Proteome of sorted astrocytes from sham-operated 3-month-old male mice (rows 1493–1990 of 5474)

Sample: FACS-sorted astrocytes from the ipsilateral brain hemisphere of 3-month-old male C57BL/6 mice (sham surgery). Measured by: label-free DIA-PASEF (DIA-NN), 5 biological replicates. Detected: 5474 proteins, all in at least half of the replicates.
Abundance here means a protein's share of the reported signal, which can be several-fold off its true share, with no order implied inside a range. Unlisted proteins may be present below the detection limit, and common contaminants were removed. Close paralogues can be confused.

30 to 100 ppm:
gene_name	name
Aaas	Aladin
Aamdc	Mth938 domain-containing protein
Abcd3	ATP-binding cassette sub-family D member 3
Abhd10	Palmitoyl-protein thioesterase ABHD10, mitochondrial
Abhd11	sn-1-specific diacylglycerol lipase ABHD11
Abhd16a	Phosphatidylserine lipase ABHD16A
Abhd4	(Lyso)-N-acylphosphatidylethanolamine lipase
Acaca	Acetyl-CoA carboxylase 1
Acat3	Acetyl-Coenzyme A acetyltransferase 3
Acp6	Lysophosphatidic acid phosphatase type 6
Acss2	Acetyl-coenzyme A synthetase, cytoplasmic
Actn1	Alpha-actinin-1
Actr1b	Beta-centractin
Acy1	Aminoacylase-1
Ado	2-aminoethanethiol dioxygenase
Adprs	ADP-ribosylhydrolase ARH3
Afg3l2	Mitochondrial inner membrane m-AAA protease component AFG3L2
Agk	Acylglycerol kinase, mitochondrial
Agpat5	1-acyl-sn-glycerol-3-phosphate acyltransferase epsilon
Aimp1	Aminoacyl tRNA synthase complex-interacting multifunctional protein 1
Akap12	A-kinase anchor protein 12
Akap7	A-kinase anchor protein 7 isoform alpha
Akap9	A-kinase anchor protein 9
Akr1e2	1,5-anhydro-D-fructose reductase
Alcam	CD166 antigen
Amer2	APC membrane recruitment protein 2
Amph	Amphiphysin
Anxa11	Annexin A11
Ap1b1	AP-1 complex subunit beta-1
Ap2m1	AP-2 complex subunit mu
Ap2s1	AP-2 complex subunit sigma
Apex1	DNA repair nuclease/redox regulator APEX1
Aplp1	Amyloid beta precursor like protein 1
Apool	MICOS complex subunit Mic27
Arglu1	Arginine and glutamate-rich protein 1
Arhgap1	Rho GTPase-activating protein 1
Arl1	ADP-ribosylation factor-like protein 1
Arl6ip5	PRA1 family protein 3
Arl8a	ADP-ribosylation factor-like protein 8A
Arl8b	ADP-ribosylation factor-like protein 8B
Arpin	Arpin
Arrb1	Beta-arrestin-1
Atad3a	ATPase family AAA domain-containing protein 3A
Atg3	Ubiquitin-like-conjugating enzyme ATG3
Atp6v1h	V-type proton ATPase subunit H
Atxn10	Ataxin-10
Atxn2l	Ataxin-2-like protein
B2m	Beta-2-microglobulin
Baz1b	Tyrosine-protein kinase BAZ1B
Bcas1	Breast carcinoma-amplified sequence 1 homolog
Blvra	Biliverdin reductase A
Blvrb	Flavin reductase (NADPH)
Bola1	BolA-like protein 1
Borcs5	BLOC-1-related complex subunit 5
Btbd17	BTB/POZ domain-containing protein 17
Bzw1	eIF5-mimic protein 2
Ca5b	Carbonic anhydrase 5B, mitochondrial
Cacybp	Calcyclin-binding protein
Camk2d	Calcium/calmodulin-dependent protein kinase type II subunit delta
Camkk2	Calcium/calmodulin-dependent protein kinase kinase 2
Capg	Macrophage-capping protein
Cask	Peripheral plasma membrane protein CASK
Cbs	Cystathionine beta-synthase
Cbx1	Chromobox protein homolog 1
Ccdc6	Coiled-coil domain-containing protein 6
Cd2bp2	CD2 antigen cytoplasmic tail-binding protein 2
Cdc16	Cell division cycle protein 16 homolog
Cdk5	Cyclin-dependent kinase 5
Celf1	CUGBP Elav-like family member 1
Celf2	CUGBP Elav-like family member 2
Cept1	Choline/ethanolaminephosphotransferase 1
Cers2	Ceramide synthase 2
Cggbp1	CGG triplet repeat-binding protein 1
Chd4	Chromodomain-helicase-DNA-binding protein 4
Cherp	Calcium homeostasis endoplasmic reticulum protein
Chst2	Carbohydrate sulfotransferase 2
Clasp2	CLIP-associating protein 2
Clmn	Calmin
Clns1a	Methylosome subunit pICln
Cnpy3	Protein canopy homolog 3
Cnpy4	Protein canopy homolog 4
Cnrip1	CB1 cannabinoid receptor-interacting protein 1
Cntfr	Ciliary neurotrophic factor receptor subunit alpha
Commd7	COMM domain-containing protein 7
Copa	Coatomer subunit alpha
Copb1	Coatomer subunit beta
Copb2	Coatomer subunit beta'
Cops3	COP9 signalosome complex subunit 3
Cops5	COP9 signalosome complex subunit 5
Cops6	COP9 signalosome complex subunit 6
Cops7a	COP9 signalosome complex subunit 7a
Coro1b	Coronin-1B
Coro2b	Coronin-2B
Coro7	Coronin-7
Cpped1	Serine/threonine-protein phosphatase CPPED1
Cpsf2	Cleavage and polyadenylation specificity factor subunit 2
Cpsf7	Cleavage and polyadenylation specificity factor subunit 7
Creb1	Cyclic AMP-responsive element-binding protein 1
Creld2	Protein disulfide isomerase Creld2
Crip1	Cysteine-rich protein 1
Crot	Peroxisomal carnitine O-octanoyltransferase
Csde1	Cold shock domain-containing protein E1
Cse1l	Exportin-2
Cspg5	Chondroitin sulfate proteoglycan 5
Ctnnb1	Catenin beta-1
Ctnnd2	Catenin delta-2
Ctso	Cathepsin O
Cyrib	CYFIP-related Rac1 interactor B
Dbnl	Drebrin-like protein
Dcaf7	DDB1- and CUL4-associated factor 7
Dcaf8	DDB1- and CUL4-associated factor 8
Dctn4	Dynactin subunit 4
Ddx23	Probable ATP-dependent RNA helicase DDX23
Ddx46	Probable ATP-dependent RNA helicase DDX46
Ddx6	Probable ATP-dependent RNA helicase DDX6
Degs1	Sphingolipid delta(4)-desaturase DES1
Dek	Protein DEK
Desi1	Desumoylating isopeptidase 1
Dhx15	ATP-dependent RNA helicase DHX15
Dmac2l	ATP synthase subunit s, mitochondrial
Dmd	Dystrophin
Dnajc11	DnaJ homolog subfamily C member 11
Dnajc8	DnaJ homolog subfamily C member 8
Dnm1l	Dynamin-1-like protein
Dnm2	Dynamin-2
Dpm1	Dolichol-phosphate mannosyltransferase subunit 1
Dpm3	Dolichol-phosphate mannosyltransferase subunit 3
Dpp3	Dipeptidyl peptidase 3
Dr1	Protein Dr1
Dync1li1	Cytoplasmic dynein 1 light intermediate chain 1
Ebp	3-beta-hydroxysteroid-Delta(8),Delta(7)-isomerase
Edf1	Endothelial differentiation-related factor 1
Eea1	Early endosome antigen 1
Eef1e1	Eukaryotic translation elongation factor 1 epsilon-1
Eif2s1	Eukaryotic translation initiation factor 2 subunit 1
Eif3c	Eukaryotic translation initiation factor 3 subunit C
Eif3i	Eukaryotic translation initiation factor 3 subunit I
Eif3l	Eukaryotic translation initiation factor 3 subunit L
Eif4g1	Eukaryotic translation initiation factor 4 gamma 1
Eif4g3	Eukaryotic translation initiation factor 4 gamma 3
Eif5	Eukaryotic translation initiation factor 5
Emb	Embigin
Emd	Emerin
Eml1	Echinoderm microtubule-associated protein-like 1
Eml5	Echinoderm microtubule-associated protein-like 5
Enpp4	Bis(5'-adenosyl)-triphosphatase enpp4
Entpd5	Ectonucleoside triphosphate diphosphohydrolase 5
Eny2	Transcription and mRNA export factor ENY2
Ephx1	Epoxide hydrolase 1
Epn2	Epsin-2
Eprs1	Bifunctional glutamate/proline--tRNA ligase
Erap1	Endoplasmic reticulum aminopeptidase 1
Eri3	ERI1 exoribonuclease 3
Exosc5	Exosome complex component RRP46
F3	Tissue factor
Faf2	FAS-associated factor 2
FAM120A	Constitutive coactivator of PPAR-gamma-like protein 1
Fam120c	Constitutive coactivator of PPAR-gamma-like protein 2
Fdx1	Adrenodoxin, mitochondrial
Fhit	Bis(5'-adenosyl)-triphosphatase
Fkbp10	Peptidyl-prolyl cis-trans isomerase FKBP10
Fkbp9	Peptidyl-prolyl cis-trans isomerase FKBP9
Flot1	Flotillin-1
Fn3krp	Ketosamine-3-kinase
Gab1	GRB2-associated-binding protein 1
Gabarapl2	Gamma-aminobutyric acid receptor-associated protein-like 2
Gar1	H/ACA ribonucleoprotein complex subunit 1
Gatad2b	Transcriptional repressor p66-beta
Gatd1	Glutamine amidotransferase-like class 1 domain-containing protein 1
Gba1	Lysosomal acid glucosylceramidase
Gca	Grancalcin
Gclc	Glutamate--cysteine ligase catalytic subunit
Gdpd1	Lysophospholipase D GDPD1
Ggt1	Glutathione hydrolase 1 proenzyme
Glyr1	Cytokine-like nuclear factor N-PAC
Gmps	GMP synthase [glutamine-hydrolyzing]
Gnai1	Guanine nucleotide-binding protein G(i) subunit alpha-1
Gnai3	Guanine nucleotide-binding protein G(i) subunit alpha-3
Gnpda2	Glucosamine-6-phosphate deaminase 2
Gns	N-acetylglucosamine-6-sulfatase
Golga5	Golgin subfamily A member 5
Gpr107	Protein GPR107
Gps1	COP9 signalosome complex subunit 1
Gpx1	Glutathione peroxidase 1
Grhpr	Glyoxylate reductase/hydroxypyruvate reductase
Gsdma	Gasdermin-A
Gspt1	Eukaryotic peptide chain release factor GTP-binding subunit ERF3A
Gstt3	Glutathione S-transferase theta-3
Gyg1	Glycogenin-1
Hacd2	Very-long-chain (3R)-3-hydroxyacyl-CoA dehydratase 2
Hacl1	2-hydroxyacyl-CoA lyase 1
Hagh	Hydroxyacylglutathione hydrolase, mitochondrial
Hal	Histidine ammonia-lyase
Hccs	Holocytochrome c-type synthase
Hcn2	Potassium/sodium hyperpolarization-activated cyclic nucleotide-gated channel 2
Hdgfl3	Hepatoma-derived growth factor-related protein 3
Hdhd3	Haloacid dehalogenase-like hydrolase domain-containing protein 3
Hint3	Adenosine 5'-monophosphoramidase HINT3
Hmgcl	Hydroxymethylglutaryl-CoA lyase, mitochondrial
Hnrnpll	Heterogeneous nuclear ribonucleoprotein L-like
Hpcal1	Hippocalcin-like protein 1
Hscb	Iron-sulfur cluster co-chaperone protein HscB
Hsd17b8	(3R)-3-hydroxyacyl-CoA dehydrogenase
Huwe1	E3 ubiquitin-protein ligase HUWE1
Iba57	Iron-sulfur cluster assembly factor IBA57, mitochondrial
Il33	Interleukin-33
Ilk	Scaffold protein ILK
Impdh2	Inosine-5'-monophosphate dehydrogenase 2
Ina	Alpha-internexin
Ipo5	Importin-5
Ipo7	Importin-7
Isy1	Pre-mRNA-splicing factor ISY1 homolog
Itga1	Integrin alpha-1
Itga6	Integrin alpha-6
Itm2b	Integral membrane protein 2B
Itm2c	Integral membrane protein 2C
Itpa	Inosine triphosphate pyrophosphatase
Jam3	Junctional adhesion molecule C
Kif13a	Kinesin-like protein KIF13A
Kif1a	Kinesin-like protein KIF1A
Krt19	Keratin, type I cytoskeletal 19
Lamtor3	Ragulator complex protein LAMTOR3
Lancl1	Glutathione S-transferase LANCL1
Lcp1	Plastin-2
Leo1	RNA polymerase-associated protein LEO1
Lgals1	Galectin-1
Lims1	LIM and senescent cell antigen-like-containing domain protein 1
Lrrfip2	Leucine-rich repeat flightless-interacting protein 2
Lsm7	U6 snRNA-associated Sm-like protein LSm7
Lsm8	U6 snRNA-associated Sm-like protein LSm8
Luc7l3	Luc7-like protein 3
Lypla2	Acyl-protein thioesterase 2
Lztfl1	Leucine zipper transcription factor-like protein 1
Mad1l1	Mitotic spindle assembly checkpoint protein MAD1
Magt1	Dolichyl-diphosphooligosaccharide--protein glycosyltransferase subunit MAGT1
Maip1	m-AAA protease-interacting protein 1, mitochondrial
Map2k1	Dual specificity mitogen-activated protein kinase kinase 1
Mbd2	Methyl-CpG-binding domain protein 2
Mcur1	Mitochondrial calcium uniporter regulator 1
Mesd	LRP chaperone MESD
Mettl26	Methyltransferase-like 26
Mff	Mitochondrial fission factor
Mid1ip1	Mid1-interacting protein 1
Mindy1	Ubiquitin carboxyl-terminal hydrolase MINDY-1
Mindy2	Ubiquitin carboxyl-terminal hydrolase MINDY-2
Mix23	Protein MIX23
Mlc1	Membrane protein MLC1
Mlf1	Myeloid leukemia factor 1
Mnat1	CDK-activating kinase assembly factor MAT1
Mpc1	Mitochondrial pyruvate carrier 1
Mpp1	55 kDa erythrocyte membrane protein
Mras	Ras-related protein M-Ras
Mrpl13	Large ribosomal subunit protein uL13m
Mrpl39	Large ribosomal subunit protein mL39
Mrps23	Small ribosomal subunit protein mS23
Mrps28	Small ribosomal subunit protein bS1m
Mrps35	Small ribosomal subunit protein mS35
Msmo1	Methylsterol monooxygenase 1
Mta2	Metastasis-associated protein MTA2
Mtap	S-methyl-5'-thioadenosine phosphorylase
Mtdh	Protein LYRIC
Mvd	Diphosphomevalonate decarboxylase
Mybbp1a	Myb-binding protein 1A
Nadk2	NAD kinase 2, mitochondrial
Nampt	Nicotinamide phosphoribosyltransferase
Nars1	Asparagine--tRNA ligase, cytoplasmic
Ndrg2	Protein NDRG2
Ndufaf3	NADH dehydrogenase [ubiquinone] 1 alpha subcomplex assembly factor 3
Ndufaf4	NADH dehydrogenase [ubiquinone] 1 alpha subcomplex assembly factor 4
Necap2	Adaptin ear-binding coat-associated protein 2
Nedd4	E3 ubiquitin-protein ligase NEDD4
Nefl	Neurofilament light polypeptide
Nefm	Neurofilament medium polypeptide
Nf2	Merlin
Nfib	Nuclear factor 1 B-type
Ngef	Ephexin-1
Nherf2	Na(+)/H(+) exchange regulatory cofactor NHE-RF2
Nisch	Nischarin
Nit1	Deaminated glutathione amidase
Nln	Neurolysin, mitochondrial
Nop56	Nucleolar protein 56
Npl	N-acetylneuraminate lyase
Nt5c3a	Cytosolic 5'-nucleotidase 3A
Ntm	Neurotrimin
Nudcd2	NudC domain-containing protein 2
Nudt5	ADP-sugar pyrophosphatase
Nup107	Nuclear pore complex protein Nup107
Nup160	Nuclear pore complex protein Nup160
Nup43	Nucleoporin Nup43
Nup50	Nuclear pore complex protein Nup50
Nup88	Nuclear pore complex protein Nup88
Ociad1	OCIA domain-containing protein 1
Opa3	Optic atrophy 3 protein homolog
Pacsin3	Protein kinase C and casein kinase II substrate protein 3
Padi2	Protein-arginine deiminase type-2
Paf1	RNA polymerase II-associated factor 1 homolog
Paip1	Polyadenylate-binding protein-interacting protein 1
Pcm1	Pericentriolar material 1 protein
Pcnp	PEST proteolytic signal-containing nuclear protein
Pcnt	Pericentrin
Pcyt2	Ethanolamine-phosphate cytidylyltransferase
Pdap1	28 kDa heat- and acid-stable phosphoprotein
Pdcd6ip	Programmed cell death 6-interacting protein
Pde6d	Retinal rod rhodopsin-sensitive cGMP 3',5'-cyclic phosphodiesterase subunit delta
Pdgfrb	Platelet-derived growth factor receptor beta
Pdlim1	PDZ and LIM domain protein 1
Pdlim4	PDZ and LIM domain protein 4
Pfas	Phosphoribosylformylglycinamidine synthase
Pfdn5	Prefoldin subunit 5
Pgrmc2	Membrane-associated progesterone receptor component 2
Phka1	Phosphorylase b kinase regulatory subunit alpha, skeletal muscle isoform
Phkb	Phosphorylase b kinase regulatory subunit beta
Picalm	Phosphatidylinositol-binding clathrin assembly protein
Pitpnc1	Cytoplasmic phosphatidylinositol transfer protein 1
Plbd1	Phospholipase B-like 1
Plbd2	Putative phospholipase B-like 2
Plcd1	1-phosphatidylinositol 4,5-bisphosphate phosphodiesterase delta-1
Plin3	Perilipin-3
Plxnb1	Plexin-B1
Polr2j	DNA-directed RNA polymerase II subunit RPB11
Polr2l	DNA-directed RNA polymerases I, II, and III subunit RPABC5
Ppie	Peptidyl-prolyl cis-trans isomerase E
Ppif	Peptidyl-prolyl cis-trans isomerase F, mitochondrial
Ppih	Peptidyl-prolyl cis-trans isomerase H
Ppil1	Peptidyl-prolyl cis-trans isomerase-like 1
Ppm1g	Protein phosphatase 1G
Ppp1r1b	Protein phosphatase 1 regulatory subunit 1B
Ppp1r21	Protein phosphatase 1 regulatory subunit 21
Ppp1r7	Protein phosphatase 1 regulatory subunit 7
Ppp4c	Serine/threonine-protein phosphatase 4 catalytic subunit
Pptc7	Protein phosphatase PTC7 homolog
Pqbp1	Polyglutamine-binding protein 1
Preb	Guanine nucleotide-exchange factor SEC12
Prep	Prolyl endopeptidase
Prkacb	cAMP-dependent protein kinase catalytic subunit beta
Prkar1a	cAMP-dependent protein kinase type I-alpha regulatory subunit
Prpf4	U4/U6 small nuclear ribonucleoprotein Prp4
Prrc2c	Protein PRRC2C
Psd2	PH and SEC7 domain-containing protein 2
Psmc4	26S proteasome regulatory subunit 6B
Psmc5	26S proteasome regulatory subunit 8
Psmd12	26S proteasome non-ATPase regulatory subunit 12
Psmd3	26S proteasome non-ATPase regulatory subunit 3
Psmd6	26S proteasome non-ATPase regulatory subunit 6
Psmd7	26S proteasome non-ATPase regulatory subunit 7
Psph	Phosphoserine phosphatase
Ptma	Prothymosin alpha
Qars1	Glutamine--tRNA ligase
Rab21	Ras-related protein Rab-21
Rab9a	Ras-related protein Rab-9A
Ralb	Ras-related protein Ral-B
Ranbp3	Ran-binding protein 3
Rap1gds1	Rap1 GTPase-GDP dissociation stimulator 1
Rap2a	Ras-related protein Rap-2a
Rars1	Arginine--tRNA ligase, cytoplasmic
Rassf2	Ras association domain-containing protein 2
Rbbp9	Serine hydrolase RBBP9
Rbm10	RNA-binding protein 10
Rbm17	Splicing factor 45
Rbm3	RNA-binding protein 3
Reep5	Receptor expression-enhancing protein 5
Rmdn3	Regulator of microtubule dynamics protein 3
RO60	RNA-binding protein Ro60
Rpa2	Replication protein A 32 kDa subunit
Rpl13a	Large ribosomal subunit protein uL13
Rpl19	Large ribosomal subunit protein eL19
Rpl23	Large ribosomal subunit protein uL14
Rpl3	Large ribosomal subunit protein uL3
Rpl30	Large ribosomal subunit protein eL30
Rpl34	Large ribosomal subunit protein eL34
Rps26	Small ribosomal subunit protein eS26
Rps27l	Small ribosomal subunit protein eS27-like
Rps6ka5	Ribosomal protein S6 kinase alpha-5
Rragc	Ras-related GTP-binding protein C
Rras	Ras-related protein R-Ras
Rtn1	Reticulon-1
S100a10	Protein S100-A10
Sae1	SUMO-activating enzyme subunit 1
Saraf	Store-operated calcium entry-associated regulatory factor
Scaf8	SR-related and CTD-associated factor 8
Sdf4	45 kDa calcium-binding protein
Sdhaf2	Succinate dehydrogenase assembly factor 2, mitochondrial
Sdhaf4	Succinate dehydrogenase assembly factor 4, mitochondrial
Sec16a	Protein transport protein Sec16A
Sec24c	SEC24 homolog C, COPII coat complex component
Sec31a	Protein transport protein Sec31A
Sec61a1	Protein transport protein Sec61 subunit alpha isoform 1
Selenot	Thioredoxin reductase-like selenoprotein T
Septin6	Septin-6
Serbp1	SERPINE1 mRNA-binding protein 1
Setd7	Histone-lysine N-methyltransferase SETD7
Sgpl1	Sphingosine-1-phosphate lyase 1
Sh3bgrl	Adapter Sh3bgrl
Sh3bgrl3	SH3 domain-binding glutamic acid-rich-like protein 3
Sh3glb1	Endophilin-B1
Sh3glb2	Endophilin-B2
Slc16a1	Monocarboxylate transporter 1
Slc25a1	Tricarboxylate transport protein, mitochondrial
Slc25a11	Mitochondrial 2-oxoglutarate/malate carrier protein
Slc7a5	Large neutral amino acids transporter small subunit 1
Smap1	Stromal membrane-associated protein 1
Smarca2	SWI/SNF-related matrix-associated actin-dependent regulator of chromatin subfamily A member 2
Smarca5	SWI/SNF-related matrix-associated actin-dependent regulator of chromatin subfamily A member 5
Smarce1	SWI/SNF-related matrix-associated actin-dependent regulator of chromatin subfamily E member 1
Smim20	Small integral membrane protein 20
Smim8	Small integral membrane protein 8
Snap29	Synaptosomal-associated protein 29
Snd1	Staphylococcal nuclease domain-containing protein 1
Snrnp40	U5 small nuclear ribonucleoprotein 40 kDa protein
Snrnp70	U1 small nuclear ribonucleoprotein 70 kDa
Snrpd1	Small nuclear ribonucleoprotein Sm D1
Snrpf	Small nuclear ribonucleoprotein F
Snw1	SNW domain-containing protein 1
Snx12	Sorting nexin-12
Snx32	Sorting nexin-32
Snx6	Sorting nexin-6
Specc1	Cytospin-B
Spryd4	SPRY domain-containing protein 4
Srp54	Signal recognition particle subunit SRP54
Srp9	Signal recognition particle 9 kDa protein
Srrm1	Serine/arginine repetitive matrix protein 1
Srsf10	Serine/arginine-rich splicing factor 10
Srsf11	Serine and arginine-rich splicing factor 11
Srsf6	Serine/arginine-rich splicing factor 6
Ssb	Lupus La protein homolog
Ssrp1	FACT complex subunit SSRP1
Stam	Signal transducing adapter molecule 1
Strap	Serine-threonine kinase receptor-associated protein
Strn3	Striatin-3
Sub1	Activated RNA polymerase II transcriptional coactivator p15
Sugt1	Protein SGT1 homolog
Sun2	SUN domain-containing protein 2
Supt16h	FACT complex subunit SPT16
Swi5	DNA repair protein SWI5 homolog
Syn1	Synapsin-1
Syn2	Synapsin-2
Syne2	Nesprin-2
Syngr1	Synaptogyrin-1
Synm	Synemin
Sypl1	Synaptophysin-like protein 1
Taf15	TAF15 RNA polymerase II, TATA box binding protein (TBP)-associated factor
Tbca	Tubulin-specific chaperone A
Tbcb	Tubulin-folding cofactor B
Tgoln1	Trans-Golgi network integral membrane protein 1
Tha1	L-threonine aldolase
Thoc1	THO complex subunit 1
Thoc3	THO complex subunit 3
Thoc6	THO complex subunit 6 homolog
Tial1	Nucleolysin TIAR
Tjp1	Tight junction protein 1
Tjp2	Tight junction protein 2
Tk2	Thymidine kinase 2, mitochondrial
Tm9sf4	Transmembrane 9 superfamily member 4
Tmem229a	Transmembrane protein 229A
Tmem43	Transmembrane protein 43
Tmem65	Transmembrane protein 65
Tmlhe	Trimethyllysine dioxygenase, mitochondrial
Tmx1	Thioredoxin-related transmembrane protein 1
Tnr	Tenascin-R
Tns1	Tensin-1
Tns2	Tensin-2
Tns3	Tensin-3
Tom1l1	TOM1-like protein 1
Tom1l2	TOM1-like protein 2
Tomm22	Mitochondrial import receptor subunit TOM22 homolog
Top1	DNA topoisomerase 1
Tp53bp1	TP53-binding protein 1
Tpm2	Tropomyosin beta chain
Tpmt	Thiopurine S-methyltransferase
Tsn	Translin
Ttyh3	Protein tweety homolog 3
Tuba1a	Tubulin alpha-1A chain
Txnrd1	Thioredoxin reductase 1, cytoplasmic
Uba2	SUMO-activating enzyme subunit 2
Ubap2l	Ubiquitin-associated protein 2-like
Ube2m	NEDD8-conjugating enzyme Ubc12
Ubqln4	Ubiquilin-4
Uchl3	Ubiquitin carboxyl-terminal hydrolase isozyme L3
Ufd1	Ubiquitin recognition factor in ER-associated degradation protein 1
Ugt8	2-hydroxyacylsphingosine 1-beta-galactosyltransferase
Vars1	Valine--tRNA ligase
Vbp1	Prefoldin subunit 3
Vcam1	Vascular cell adhesion protein 1
Vps16	Vacuolar protein sorting-associated protein 16 homolog
Vps25	Vacuolar protein-sorting-associated protein 25
Vps26a	Vacuolar protein sorting-associated protein 26A
Vsnl1	Visinin-like protein 1
Wbp2	WW domain-binding protein 2
Xpnpep3	Xaa-Pro aminopeptidase 3
Yars1	Tyrosine--tRNA ligase, cytoplasmic
Ybx1	Y-box-binding protein 1
Yipf4	Protein YIPF4
Ykt6	Synaptobrevin homolog YKT6
Zfr	Zinc finger RNA-binding protein
Zhx2	Zinc fingers and homeoboxes protein 2
Zhx3	Zinc fingers and homeoboxes protein 3
Zmpste24	CAAX prenyl protease 1 homolog
Znf207	BUB3-interacting and GLEBS motif-containing protein ZNF207